== Cytochrome c biogenesis protein transmembrane region (ZMO1389) in Zymomonas mobilis ==

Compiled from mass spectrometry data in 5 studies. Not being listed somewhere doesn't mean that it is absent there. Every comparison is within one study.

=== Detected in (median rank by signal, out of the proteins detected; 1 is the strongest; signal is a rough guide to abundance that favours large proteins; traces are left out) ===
* cultured cells — #610 of 1500 (4 studies, 480 to 790)

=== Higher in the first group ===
* cell pellets of Zymomonas mobilis ZM4 expressing Caulobacter crescentus glycosyl hydrolase GH3; cellobiose-adapted growth vs glucose growth: 2.7x (n=3)
* extracellular fraction (culture supernatant) of Zymomonas mobilis ZM4 expressing Caulobacter crescentus glycosyl hydrolase GH3; cellobiose-adapted growth vs glucose growth: 2.4x (n=3)
* Zymomonas mobilis ZM4 cells grown in rich medium with glucose; aerobic vs anaerobic growth, rich medium, growth phase: 1.9x (n=3)
* Zymomonas mobilis ZM4 cells grown in rich medium with glucose; aerobic vs anaerobic growth, rich medium, stationary phase: 3.1x (n=3)
* Zymomonas mobilis ZM4 cells grown in minimal medium with glucose vs Zymomonas mobilis ZM4 cells grown in rich medium with glucose; minimal vs rich medium, anaerobic, growth phase: 2.3x (n=3)
* Zymomonas mobilis ZM4 cells grown in minimal medium with glucose vs Zymomonas mobilis ZM4 cells grown in rich medium with glucose; minimal vs rich medium, anaerobic, stationary phase: 2.9x (n=3)

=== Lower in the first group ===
* Zymomonas mobilis ZM4 cultures grown anaerobically; 50% hydrolysate vs minimal medium: 1.7x (n=3)
* Zymomonas mobilis ZM4 cultures grown anaerobically; 100% hydrolysate vs minimal medium: 1.9x (n=3)
* Zymomonas mobilis ZM4 cultures grown anaerobically; 0.15 M isobutanol vs untreated minimal medium: 2.8x (n=4)